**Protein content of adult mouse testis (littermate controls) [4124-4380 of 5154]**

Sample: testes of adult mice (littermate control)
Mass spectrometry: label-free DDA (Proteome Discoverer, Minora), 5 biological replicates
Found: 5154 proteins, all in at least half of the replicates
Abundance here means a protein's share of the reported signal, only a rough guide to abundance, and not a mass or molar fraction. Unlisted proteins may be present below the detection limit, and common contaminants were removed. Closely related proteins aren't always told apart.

4124. Ggn Gametogenetin — 4.4 ppm
4125. Mrpl9 Large ribosomal subunit protein bL9m — 4.4 ppm
4126. Gba1 Lysosomal acid glucosylceramidase — 4.4 ppm
4127. Jcad Junctional cadherin 5-associated protein — 4.4 ppm
4128. Tubg1 Tubulin gamma-1 chain — 4.4 ppm
4129. Xdh Xanthine dehydrogenase/oxidase — 4.4 ppm
4130. Ighm Immunoglobulin heavy constant mu — 4.4 ppm, detected in 4 of 5
4131. Plin1 Perilipin-1 — 4.4 ppm
4132. Trrap Transformation/transcription domain-associated protein — 4.4 ppm
4133. Usp12 Ubiquitin carboxyl-terminal hydrolase 12 — 4.4 ppm
4134. Tg Thyroglobulin — 4.4 ppm
4135. Mrpl46 Large ribosomal subunit protein mL46 — 4.3 ppm
4136. Abcb1a ATP-dependent translocase ABCB1 — 4.3 ppm
4137. Mrpl43 Large ribosomal subunit protein mL43 — 4.3 ppm
4138. Aars2 Alanine--tRNA ligase, mitochondrial — 4.3 ppm
4139. Rnf25 E3 ubiquitin-protein ligase RNF25 — 4.3 ppm, detected in 4 of 5
4140. Anapc4 Anaphase-promoting complex subunit 4 — 4.3 ppm
4141. Enkur Enkurin — 4.3 ppm
4142. Bcl7c B-cell CLL/lymphoma 7 protein family member C — 4.3 ppm, detected in 4 of 5
4143. Bpi Bactericidal permeability-increasing protein — 4.3 ppm
4144. Pomt2 Protein O-mannosyl-transferase 2 — 4.3 ppm, detected in 4 of 5
4145. Mroh2b Maestro heat-like repeat-containing protein family member 2B — 4.3 ppm
4146. Cnnm4 Metal transporter CNNM4 — 4.3 ppm
4147. Clcn7 H(+)/Cl(-) exchange transporter 7 — 4.3 ppm
4148. Tmem245 Transmembrane protein 245 — 4.3 ppm, detected in 4 of 5
4149. Samd3 Sterile alpha motif domain-containing protein 3 — 4.3 ppm
4150. Mmd2 Monocyte to macrophage differentiation factor 2 — 4.3 ppm
4151. Lin9 Protein lin-9 homolog — 4.2 ppm
4152. NM_029963_1-Mrps5_cds — 4.2 ppm
4153. Swap70 Switch-associated protein 70 — 4.2 ppm
4154. Spmap2 Sperm microtubule associated protein 2 — 4.2 ppm
4155. P3h1 Prolyl 3-hydroxylase 1 — 4.2 ppm
4156. Ercc6l DNA excision repair protein ERCC-6-like — 4.2 ppm
4157. Drc3 Dynein regulatory complex subunit 3 — 4.2 ppm
4158. Tram1 Translocating chain-associated membrane protein 1 — 4.2 ppm
4159. Ak4 Adenylate kinase 4, mitochondrial — 4.2 ppm
4160. Grwd1 Glutamate-rich WD repeat-containing protein 1 — 4.2 ppm
4161. Parvb Beta-parvin — 4.2 ppm, detected in 4 of 5
4162. Edrf1 Erythroid differentiation-related factor 1 — 4.2 ppm
4163. Rufy2 RUN and FYVE domain-containing protein 2 — 4.2 ppm, detected in 4 of 5
4164. Ehbp1 EH domain-binding protein 1 — 4.2 ppm
4165. Papss1 Bifunctional 3'-phosphoadenosine 5'-phosphosulfate synthase 1 — 4.2 ppm
4166. Lrch4 Leucine-rich repeat and calponin homology domain-containing protein 4 — 4.2 ppm
4167. Rap2c Ras-related protein Rap-2c — 4.2 ppm
4168. Map2k3 Dual specificity mitogen-activated protein kinase kinase 3 — 4.2 ppm, detected in 4 of 5
4169. Slc27a4 Long-chain fatty acid transport protein 4 — 4.2 ppm
4170. Slc7a1 High affinity cationic amino acid transporter 1 — 4.2 ppm
4171. Fhad1 Forkhead-associated domain-containing protein 1 — 4.2 ppm
4172. Eed Polycomb protein EED — 4.1 ppm
4173. Tmco5b Transmembrane and coiled-coil domain-containing protein 5B — 4.1 ppm
4174. Dennd5b DENN domain-containing protein 5B — 4.1 ppm
4175. Myo9a Unconventional myosin-IXa — 4.1 ppm
4176. Ints9 Integrator complex subunit 9 — 4.1 ppm
4177. Stn1 CST complex subunit STN1 — 4.1 ppm
4178. Vsig10 V-set and immunoglobulin domain-containing protein 10 — 4.1 ppm
4179. Cwf19l1 CWF19-like protein 1 — 4.1 ppm
4180. Mrps34 Small ribosomal subunit protein mS34 — 4.1 ppm
4181. Dnajb9 DnaJ homolog subfamily B member 9 — 4.1 ppm
4182. Ppp1r14a Protein phosphatase 1 regulatory subunit 14A — 4.1 ppm
4183. Afg3l1 Mitochondrial inner membrane m-AAA protease component AFG3L1 — 4.1 ppm
4184. Mapk8 Mitogen-activated protein kinase 8 — 4.1 ppm
4185. Taf2 Transcription initiation factor TFIID subunit 2 — 4.1 ppm
4186. Shoc2 Leucine-rich repeat protein SHOC-2 — 4.1 ppm
4187. Map2k7 Dual specificity mitogen-activated protein kinase kinase 7 — 4.1 ppm
4188. Lrrd1 Leucine-rich repeat and death domain-containing protein 1 — 4.1 ppm
4189. Xrra1 X-ray radiation resistance-associated protein 1 — 4.1 ppm
4190. Slc35f6 Solute carrier family 35 member F6 — 4.1 ppm
4191. Fnbp4 Formin-binding protein 4 — 4.1 ppm
4192. Zfyve16 Zinc finger FYVE domain-containing protein 16 — 4 ppm
4193. Rftn2 Raftlin-2 — 4 ppm
4194. Fadd FAS-associated death domain protein — 4 ppm, detected in 4 of 5
4195. Trim32 E3 ubiquitin-protein ligase TRIM32 — 4 ppm
4196. Fmo2 Dimethylaniline monooxygenase [N-oxide-forming] 2 — 4 ppm, detected in 4 of 5
4197. Gpr180 Integral membrane protein GPR180 — 4 ppm, detected in 4 of 5
4198. Nos3 Nitric oxide synthase 3 — 4 ppm
4199. Lrrc71 Leucine-rich repeat-containing protein 71 — 4 ppm
4200. Dars2 Aspartate--tRNA ligase, mitochondrial — 4 ppm, detected in 4 of 5
4201. Prom1 Prominin-1 — 4 ppm, detected in 4 of 5
4202. Zdhhc19 Palmitoyltransferase ZDHHC19 — 3.9 ppm
4203. Fars2 Phenylalanine--tRNA ligase, mitochondrial — 3.9 ppm
4204. Tnik Traf2 and NCK-interacting protein kinase — 3.9 ppm
4205. Znf593 Zinc finger protein 593 — 3.9 ppm, detected in 4 of 5
4206. Cwc22 Pre-mRNA-splicing factor CWC22 homolog — 3.9 ppm
4207. Iqcf3 IQ domain-containing protein F3 — 3.9 ppm
4208. Mrpl17 Large ribosomal subunit protein bL17m — 3.9 ppm
4209. Hcfc2 Host cell factor 2 — 3.9 ppm
4210. Hip1 Huntingtin-interacting protein 1 — 3.9 ppm
4211. Terf1 Telomeric repeat-binding factor 1 — 3.9 ppm
4212. Mrpl47 Large ribosomal subunit protein uL29m — 3.9 ppm
4213. Serpina3n Serine protease inhibitor A3N — 3.9 ppm, detected in 4 of 5
4214. Cep85 Centrosomal protein of 85 kDa — 3.9 ppm
4215. Cnn3 Calponin-3 — 3.9 ppm
4216. Kdm5a Lysine-specific demethylase 5A — 3.9 ppm
4217. Bod1l Biorientation of chromosomes in cell division protein 1-like 1 — 3.9 ppm, detected in 4 of 5
4218. Ccdc127 Coiled-coil domain-containing protein 127 — 3.9 ppm
4219. Tmem120a Transmembrane protein 120A — 3.9 ppm
4220. Csnk1g2 Casein kinase I isoform gamma-2 — 3.9 ppm
4221. Las1l Ribosomal biogenesis protein LAS1L — 3.8 ppm
4222. Dtx3 Probable E3 ubiquitin-protein ligase DTX3 — 3.8 ppm
4223. Stx1a Syntaxin-1A — 3.8 ppm
4224. Map1lc3a Microtubule-associated protein 1 light chain 3 alpha — 3.8 ppm
4225. Scn11a Sodium channel protein type 11 subunit alpha — 3.8 ppm
4226. Rhox13 Homeobox protein Rhox13 — 3.8 ppm
4227. Ppil3 Peptidyl-prolyl cis-trans isomerase-like 3 — 3.8 ppm, detected in 4 of 5
4228. Vrk2 Serine/threonine-protein kinase VRK2 — 3.8 ppm
4229. Grsf1 G-rich sequence factor 1 — 3.8 ppm
4230. Cdc23 Cell division cycle protein 23 homolog — 3.8 ppm
4231. Cfap58 Cilia- and flagella-associated protein 58 — 3.8 ppm
4232. Kpna1 Importin subunit alpha-5 — 3.8 ppm
4233. Aven Cell death regulator Aven — 3.8 ppm
4234. Micu1 Calcium uptake protein 1, mitochondrial — 3.8 ppm
4235. Pgs1 CDP-diacylglycerol--glycerol-3-phosphate 3-phosphatidyltransferase, mitochondrial — 3.8 ppm
4236. Cyhr1 Cysteine and histidine-rich protein 1 — 3.8 ppm
4237. Mkln1 Muskelin — 3.8 ppm
4238. Pikfyve 1-phosphatidylinositol 3-phosphate 5-kinase — 3.8 ppm
4239. Hexb Beta-hexosaminidase subunit beta — 3.8 ppm
4240. Tpm4 Tropomyosin alpha-4 chain — 3.8 ppm
4241. Crtap Cartilage-associated protein — 3.8 ppm
4242. Cd82 CD82 antigen — 3.8 ppm
4243. Sec61a2 Protein transport protein Sec61 subunit alpha isoform 2 — 3.8 ppm
4244. Tubgcp3 Gamma-tubulin complex component 3 — 3.7 ppm
4245. Map4k5 Mitogen-activated protein kinase kinase kinase kinase 5 — 3.7 ppm
4246. Ap1s2 AP-1 complex subunit sigma-2 — 3.7 ppm, detected in 4 of 5
4247. Plcb3 1-phosphatidylinositol 4,5-bisphosphate phosphodiesterase beta-3 — 3.7 ppm
4248. Ccdc93 Coiled-coil domain-containing protein 93 — 3.7 ppm, detected in 4 of 5
4249. Mtfr1l Mitochondrial fission regulator 1-like — 3.7 ppm
4250. Fam241b Protein FAM241B — 3.7 ppm, detected in 4 of 5
4251. Prkcd Protein kinase C delta type — 3.7 ppm, detected in 4 of 5
4252. Ftsj3 pre-rRNA 2'-O-ribose RNA methyltransferase FTSJ3 — 3.7 ppm
4253. Fbxl19 F-box/LRR-repeat protein 19 — 3.7 ppm
4254. Ramac RNA guanine-N7 methyltransferase activating subunit — 3.7 ppm, detected in 4 of 5
4255. Fto Alpha-ketoglutarate-dependent dioxygenase FTO — 3.7 ppm
4256. Tmem164 Transmembrane protein 164 — 3.7 ppm
4257. Rasl2-9 GTP-binding nuclear protein Ran, testis-specific isoform — 3.7 ppm
4258. Gpr108 Protein GPR108 — 3.7 ppm
4259. Spaca7 Sperm acrosome-associated protein 7 — 3.7 ppm, detected in 3 of 5
4260. Ints12 Integrator complex subunit 12 — 3.7 ppm
4261. Mrpl40 Large ribosomal subunit protein mL40 — 3.7 ppm
4262. Arfgef1 Brefeldin A-inhibited guanine nucleotide-exchange protein 1 — 3.7 ppm
4263. Rbms1 RNA-binding motif, single-stranded-interacting protein 1 — 3.7 ppm
4264. Slc25a36 Solute carrier family 25 member 36 — 3.7 ppm
4265. Vps33a Vacuolar protein sorting-associated protein 33A — 3.7 ppm, detected in 4 of 5
4266. Synj2bp Synaptojanin-2-binding protein — 3.7 ppm
4267. Slc30a9 Proton-coupled zinc antiporter SLC30A9, mitochondrial — 3.7 ppm
4268. Cep295nl CEP295 N-terminal-like protein — 3.7 ppm
4269. Exosc10 Exosome complex component 10 — 3.7 ppm
4270. Tmsb4x Thymosin beta-4 — 3.6 ppm
4271. Ythdf1 YTH domain-containing family protein 1 — 3.6 ppm
4272. Cfap61 Cilia- and flagella-associated protein 61 — 3.6 ppm
4273. Q6PIU9 Uncharacterized protein FLJ45252 homolog — 3.6 ppm
4274. Kctd16 BTB/POZ domain-containing protein KCTD16 — 3.6 ppm
4275. Dtx2 Probable E3 ubiquitin-protein ligase DTX2 — 3.6 ppm, detected in 4 of 5
4276. Laptm4a Lysosomal-associated transmembrane protein 4A — 3.6 ppm, detected in 4 of 5
4277. Tor1b Torsin-1B — 3.6 ppm
4278. Mark3 MAP/microtubule affinity-regulating kinase 3 — 3.6 ppm
4279. Mgat2 Alpha-1,6-mannosyl-glycoprotein 2-beta-N-acetylglucosaminyltransferase — 3.6 ppm
4280. Tmie Transmembrane inner ear expressed protein — 3.6 ppm
4281. Ctdp1 RNA polymerase II subunit A C-terminal domain phosphatase — 3.6 ppm
4282. Wtap Pre-mRNA-splicing regulator WTAP — 3.6 ppm
4283. Capn1 Calpain-1 catalytic subunit — 3.6 ppm
4284. Gabpa GA-binding protein alpha chain — 3.6 ppm
4285. Snrnp27 U4/U6.U5 small nuclear ribonucleoprotein 27 kDa protein — 3.6 ppm
4286. Cox15 Heme A synthase COX15 — 3.6 ppm
4287. Drc7 Dynein regulatory complex subunit 7 — 3.6 ppm
4288. Dop1a Protein DOP1A — 3.6 ppm
4289. Cd59a CD59A glycoprotein — 3.6 ppm
4290. Stk17b Serine/threonine-protein kinase 17B — 3.6 ppm
4291. Dctn3 Dynactin subunit 3 — 3.6 ppm
4292. Wwp2 NEDD4-like E3 ubiquitin-protein ligase WWP2 — 3.6 ppm
4293. Ccdc87 Coiled-coil domain-containing protein 87 — 3.6 ppm
4294. Gas8 Dynein regulatory complex subunit 4 — 3.5 ppm
4295. Pls3 Plastin-3 — 3.5 ppm
4296. Tdrd12 Putative ATP-dependent RNA helicase TDRD12 — 3.5 ppm
4297. Sowahd Ankyrin repeat domain-containing protein SOWAHD — 3.5 ppm, detected in 3 of 5
4298. Rbm10 RNA-binding protein 10 — 3.5 ppm
4299. Lrrc18 Leucine-rich repeat-containing protein 18 — 3.5 ppm
4300. 56802611-56806171(+) — 3.5 ppm
4301. Sgo2a Shugoshin 2A — 3.5 ppm, detected in 4 of 5
4302. Erg28 Ergosterol biosynthetic protein 28 homolog — 3.5 ppm, detected in 3 of 5
4303. Mtm1 Myotubularin — 3.5 ppm
4304. Carnmt1 Carnosine N-methyltransferase — 3.5 ppm
4305. Ankar Ankyrin and armadillo repeat-containing protein — 3.5 ppm, detected in 4 of 5
4306. Sema7a Semaphorin-7A — 3.5 ppm
4307. Smarcad1 SWI/SNF-related matrix-associated actin-dependent regulator of chromatin subfamily A containing DEAD/H box 1 — 3.4 ppm
4308. Alox12 Polyunsaturated fatty acid lipoxygenase ALOX12 — 3.4 ppm
4309. Srm Spermidine synthase — 3.4 ppm
4310. Znf830 Zinc finger protein 830 — 3.4 ppm
4311. Smad9 Mothers against decapentaplegic homolog 9 — 3.4 ppm, detected in 4 of 5
4312. Xlr5c X-linked lymphocyte-regulated protein 5C — 3.4 ppm
4313. Stk25 Serine/threonine-protein kinase 25 — 3.4 ppm
4314. Lamtor1 Ragulator complex protein LAMTOR1 — 3.4 ppm
4315. Fcho2 F-BAR domain only protein 2 — 3.4 ppm
4316. Fgr Tyrosine-protein kinase Fgr — 3.4 ppm
4317. Mrps14 Small ribosomal subunit protein uS14m — 3.4 ppm, detected in 4 of 5
4318. Tm7sf2 Delta(14)-sterol reductase TM7SF2 — 3.4 ppm, detected in 4 of 5
4319. Pbrm1 Protein polybromo-1 — 3.4 ppm
4320. Pptc7 Protein phosphatase PTC7 homolog — 3.4 ppm, detected in 4 of 5
4321. Rhbdd2 Rhomboid domain-containing protein 2 — 3.4 ppm, detected in 4 of 5
4322. Zswim8 Zinc finger SWIM domain-containing protein 8 — 3.4 ppm
4323. Casp8 Caspase-8 — 3.4 ppm
4324. Zmynd15 Zinc finger MYND domain-containing protein 15 — 3.4 ppm
4325. Krr1 KRR1 small subunit processome component homolog — 3.4 ppm
4326. Tssk6 Testis-specific serine/threonine-protein kinase 6 — 3.4 ppm
4327. Bub1b Mitotic checkpoint serine/threonine-protein kinase BUB1 beta — 3.4 ppm
4328. Adam25 Disintegrin and metalloproteinase domain-containing protein 25 — 3.4 ppm
4329. Ddi1 Protein DDI1 homolog 1 — 3.4 ppm
4330. Chd5 Chromodomain-helicase-DNA-binding protein 5 — 3.4 ppm
4331. Polr3b DNA-directed RNA polymerase III subunit RPC2 — 3.4 ppm
4332. Rab11a Ras-related protein Rab-11A — 3.4 ppm, detected in 3 of 5
4333. Coil Coilin — 3.4 ppm
4334. Tox4 TOX high mobility group box family member 4 — 3.3 ppm
4335. Becn1 Beclin-1 — 3.3 ppm
4336. Slc30a2 Proton-coupled zinc antiporter SLC30A2 — 3.3 ppm
4337. P01808 Ig heavy chain V region T601 — 3.3 ppm, detected in 3 of 5
4338. Mroh2a Maestro heat-like repeat-containing protein family member 2A — 3.3 ppm
4339. Fkbp14 Peptidyl-prolyl cis-trans isomerase FKBP14 — 3.3 ppm, detected in 4 of 5
4340. Utp4 U3 small nucleolar RNA-associated protein 4 homolog — 3.3 ppm, detected in 4 of 5
4341. Nmi N-myc-interactor — 3.3 ppm, detected in 4 of 5
4342. Slc8a2 Sodium/calcium exchanger 2 — 3.3 ppm
4343. Anks1a Ankyrin repeat and SAM domain-containing protein 1A — 3.3 ppm
4344. Lrrc41 Leucine-rich repeat-containing protein 41 — 3.3 ppm
4345. Eps8 Epidermal growth factor receptor kinase substrate 8 — 3.3 ppm
4346. Crebbp Histone lysine acetyltransferase CREBBP — 3.3 ppm, detected in 3 of 5
4347. Dnttip1 Deoxynucleotidyltransferase terminal-interacting protein 1 — 3.3 ppm
4348. Dhx58 ATP-dependent RNA helicase DHX58 — 3.3 ppm
4349. Ube2q1 Ubiquitin-conjugating enzyme E2 Q1 — 3.3 ppm
4350. Oxa1l Mitochondrial inner membrane protein OXA1L — 3.3 ppm
4351. Incenp Inner centromere protein — 3.3 ppm
4352. Mif4gd MIF4G domain-containing protein — 3.3 ppm
4353. Phkg2 Phosphorylase b kinase gamma catalytic chain, liver/testis isoform — 3.3 ppm
4354. Chn2 Beta-chimaerin — 3.3 ppm
4355. Baz1b Tyrosine-protein kinase BAZ1B — 3.3 ppm
4356. Cpox Oxygen-dependent coproporphyrinogen-III oxidase, mitochondrial — 3.3 ppm
4357. Erc1 ELKS/Rab6-interacting/CAST family member 1 — 3.3 ppm
4358. Arid1a AT-rich interactive domain-containing protein 1A — 3.3 ppm
4359. Diaph1 Protein diaphanous homolog 1 — 3.2 ppm
4360. Tmem168 Transmembrane protein 168 — 3.2 ppm
4361. Ncbp3 Nuclear cap-binding protein subunit 3 — 3.2 ppm
4362. Ube2t Ubiquitin-conjugating enzyme E2 T — 3.2 ppm
4363. Coa7 Cytochrome c oxidase assembly factor 7 — 3.2 ppm
4364. Uck2 Uridine-cytidine kinase 2 — 3.2 ppm
4365. Spock2 Testican-2 — 3.2 ppm
4366. Tbk1 Serine/threonine-protein kinase TBK1 — 3.2 ppm
4367. Trappc9 Trafficking protein particle complex subunit 9 — 3.2 ppm
4368. Slc25a22 Mitochondrial glutamate carrier 1 — 3.2 ppm
4369. Nsmce1 Non-structural maintenance of chromosomes element 1 homolog — 3.2 ppm
4370. Sigmar1 Sigma non-opioid intracellular receptor 1 — 3.2 ppm
4371. Tubg2 Tubulin gamma-2 chain — 3.2 ppm
4372. Adipoq Adiponectin — 3.2 ppm, detected in 4 of 5
4373. Cope Coatomer subunit epsilon — 3.2 ppm, detected in 3 of 5
4374. Klc3 Kinesin light chain 3 — 3.2 ppm
4375. Coq9 Ubiquinone biosynthesis protein COQ9, mitochondrial — 3.1 ppm, detected in 4 of 5
4376. Ecd Protein ecdysoneless homolog — 3.1 ppm, detected in 4 of 5
4377. Adam29 Disintegrin and metalloproteinase domain-containing protein 29 — 3.1 ppm
4378. Nab2 NGFI-A-binding protein 2 — 3.1 ppm
4379. Mrpl1 Large ribosomal subunit protein uL1m — 3.1 ppm
4380. Tex9 Testis-expressed protein 9 — 3.1 ppm, detected in 4 of 5